**Proteins co-purifying with V5-tagged complement factor B from interferon-treated human A549 cells**

Complement factor B (CFB), a secreted serine protease zymogen of the alternative complement pathway, was expressed with a V5 tag from a doxycycline-inducible vector in human A549 cells. The cells were treated with interferon-alpha (500 U/ml, 16 h), and the bait was pulled down with anti-V5 beads. Co-purifying proteins are compared with an anti-V5 pull-down of V5-tagged EGFP.

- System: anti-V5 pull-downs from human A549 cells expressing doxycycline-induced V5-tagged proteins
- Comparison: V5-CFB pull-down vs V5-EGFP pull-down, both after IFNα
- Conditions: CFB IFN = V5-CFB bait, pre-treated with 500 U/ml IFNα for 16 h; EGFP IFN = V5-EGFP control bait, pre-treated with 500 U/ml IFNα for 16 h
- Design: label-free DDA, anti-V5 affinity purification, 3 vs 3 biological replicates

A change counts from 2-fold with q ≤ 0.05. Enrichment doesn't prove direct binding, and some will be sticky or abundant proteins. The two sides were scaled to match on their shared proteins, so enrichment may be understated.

Of 174 proteins compared, 2 were enriched.

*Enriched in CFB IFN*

| symbol | description | fold change |
| --- | --- | --- |
| HSPA5 | Endoplasmic reticulum chaperone BiP | 17× |

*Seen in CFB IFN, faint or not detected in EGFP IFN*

| gene name | description | replicates detected |
| --- | --- | --- |
| CFB | Complement factor B | 3/3 |

Besides the bait, the ER chaperone BiP (HSPA5) is enriched. Its presence is consistent with the folding of a newly made secreted glycoprotein in the endoplasmic reticulum rather than with a functional partner.